**Arap3 (Arf-GAP with Rho-GAP domain, ANK repeat and PH domain-containing protein 3), Mus musculus**

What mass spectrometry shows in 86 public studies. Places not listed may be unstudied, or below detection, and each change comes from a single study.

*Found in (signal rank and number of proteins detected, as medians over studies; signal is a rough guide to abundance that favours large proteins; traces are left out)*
* blood myeloid cells — #79 of 6000 (1 study)
* liver endothelial cells — #550 of 4100 (1 study)
* lung adenocarcinoma cells — #770 of 5500 (1 study)
* liver sinusoidal endothelial cells — #1100 of 6500 (1 study)
* glomerular endothelial cells — #1000 of 4000 (1 study)
* glomeruli — #1700 of 9700 (1 study)
* bone marrow neutrophils — #1300 of 4000 (3 studies, 1100 to 2000)
* mast cells — #1700 of 6600 (1 study)
* blood basophils — #1300 of 3700 (1 study)
* lung neutrophils — #1400 of 4000 (2 studies)
* bEnd.3 cells — #1700 of 5300 (2 studies, 1400 to 2100)
* brain endothelial cells — #2000 of 5500 (3 studies, 1600 to 2500)
* kidney glomerulus — #2600 of 8800 (1 study)
* lung — #2300 of 6500 (12 studies, middle half 1800 to 2700)
* synovial fluid cells — #1700 of 3100 (1 study)
* glomerulus — #2400 of 6100 (3 studies, 2100 to 3700)
* cardiac endothelial cells — #1500 of 2100 (1 study)
* KPK cells — #2000 of 3700 (1 study)
* cortical astrocytes — #2700 of 6500 (1 study)
* KP-1 cells — #2000 of 3600 (1 study)
* N9 microglia — #3000 of 6300 (1 study)
* iKras PDAC cells — #2800 of 5100 (1 study)
* blood progenitor cells — #3500 of 8300 (1 study)
* bone marrow — #3400 of 7600 (2 studies, 2100 to 4700)
* cardiomyocytes — #2900 of 5500 (1 study)
* immortalized bone marrow-derived macrophages — #2700 of 4800 (2 studies, 2700 to 2800)
* microglia — #3200 of 6300 (7 studies, 2100 to 4300)
* bone marrow-derived macrophages — #3600 of 8000 (2 studies, 2400 to 4700)
* lineage-negative bone marrow cells — #2500 of 4000 (1 study)
* heart — #2800 of 4700 (6 studies, 1800 to 4700)
* liver — #3000 of 5500 (6 studies, 1600 to 5700)
* adipose tissue — #3400 of 6500 (1 study)
* CD8+ T cells — #3700 of 7700 (1 study)
* Ba/F3 cells — #3000 of 4900 (1 study)
* NSC-34 cells — #3600 of 6300 (1 study)
* cultured microglia — #3800 of 7000 (1 study)
* forebrain — #4000 of 7600 (1 study)
* embryonic stem cells — #3900 of 7200 (1 study)
* Hepa 1-6 cells — #4000 of 7800 (1 study)
* subcutaneous white adipose tissue — #3600 of 6100 (1 study)
* LLC cells — #3400 of 5500 (1 study)
* heart left ventricle — #3400 of 5100 (1 study)
* subcutaneous adipose tissue — #4500 of 8700 (1 study)
* RAW264.7 cells — #3400 of 4900 (1 study)
* gonadal adipose tissue — #3900 of 6400 (1 study)
* visceral adipose tissue — #4700 of 8700 (1 study)
* diaphragm — #4100 of 6100 (1 study)
* kidney — #4500 of 6900 (2 studies, 3800 to 5100)
* brown adipose tissue — #4200 of 6100 (3 studies, 2800 to 4300)
* IMG microglial cells — #4900 of 7700 (2 studies, 4600 to 5100)

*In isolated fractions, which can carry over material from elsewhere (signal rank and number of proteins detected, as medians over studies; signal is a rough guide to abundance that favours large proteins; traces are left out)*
* brain endothelial cells, extracellular vesicles — #600 of 4900 (1 study)
* dermal microvascular endothelial cells, extracellular vesicles — #930 of 3300 (1 study)
* lung, nuclear extract — #2000 of 7400 (1 study)

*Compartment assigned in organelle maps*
* cytoplasm — liver

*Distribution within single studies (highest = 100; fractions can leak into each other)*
* glomerular endothelial cells 100, mesangial cells 6
* microglia 100, cultured microglia 94, BV-2 cells 21
* bone marrow 100, lung 73, spleen 68, kidney 59, down to large intestine 19

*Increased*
* Dot1l knockout vs wild type [mouse CD8 T cells activated and expanded in culture for 8 days]: quantified only in Dot1l KO (n=4)
* day 4 neutrophils vs day 0 progenitors, control cells [neutrophils differentiated from mouse Hoxb8 cells for 4 days vs mouse Hoxb8 cell-derived progenitors, before differentiation]: 5.7× (n=3)
* NPLC0393 vs no NPLC0393, both with CCl4 [liver of male C57BL/6 mice]: 2.7× (n=3)
* high-fat diet in low responders vs control diet [subcutaneous white adipose tissue of adult male C57BL/6 mice]: 2.2× (n=5)

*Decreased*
* GATA-2 -77 enhancer mutant vs wild type [FACS-sorted blood progenitor cells from mice]: 1.8× (n=3)
* 6-AN/Cys@ZIF-8 (24 h) vs untreated [mouse Hepa1-6 hepatoma cells]: 1.6× (n=4)
* 4 weeks vs 1 week of age [kidney of C57BL/6J mice]: 1.9× (n=10)
* Slc33a1 knockout with empty vector vs Slc33a1 cDNA add-back [Slc33a1 knockout KPK mouse lung cancer cells]: 1.3× (n=3)
* CCl4 vs olive oil control [liver of male C57BL/6 mice]: 1.4× (n=3)
* fast food-mimicking diet vs low-fat diet, both at 22 °C for 24 weeks [liver of adult male mice]: 1.6× (n=6)
* bleomycin-induced fibrosis at day 28 vs healthy day 0 [lung tissue of mice]: 1.5× (n=4)
* bleomycin vs saline, in Vcan heterozygous mice [lung tissue of mice]: 1.7× (n=3)
* 24 h 2D culture of primary hepatocytes vs whole liver [primary hepatocytes isolated from liver of adult male C57BL/6NTac mice and 2D-cultured vs liver of adult male C57BL/6NTac mice]: quantified only in Liver (n=8)
* LPS vs untreated, in ROSA control knockout cells [RAW264.7-Dox-Cas9 mouse macrophage cells with Cas9 induced by doxycycline]: 1.7× (n=3)
* 4 weeks vs 1 week of age [spleen of C57BL/6J mice]: 2× (n=10)

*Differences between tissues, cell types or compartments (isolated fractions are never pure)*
* isolated brain endothelial cells vs full brain tissue [Mus musculus]: quantified only in Brain endothelial cells (n=4)
* lung vs liver, ZT7 [Mus musculus nuclear extract]: 4.9× higher (n=3)
* lung vs liver, ZT10 [Mus musculus nuclear extract]: 7× higher (n=3)
* mesangial cells vs endothelial cells [Mus musculus]: 16× lower (n=5)
* podocytes vs endothelial cells [Mus musculus]: quantified only in endothelial (n=5)

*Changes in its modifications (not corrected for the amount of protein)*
* S1438 phosphorylation (Q8R5G7): Ybx1 shRNA knockdown vs non-targeting shRNA [mouse Ba/F3 pro-B cells expressing JAK2 V617F]: quantified only in shNT control (n=4)
* S1438 phosphorylation (Q8R5G7): quizartinib (24 h) vs untreated [mouse Ba/F3 cells expressing FLT3-ITD with the insertion in the juxtamembrane domain]: 1.7× higher (n=4)
* S1474 phosphorylation (Q8R5G7): Ybx1 shRNA knockdown vs non-targeting shRNA [mouse Ba/F3 pro-B cells expressing JAK2 V617F]: 2.9× lower (n=4)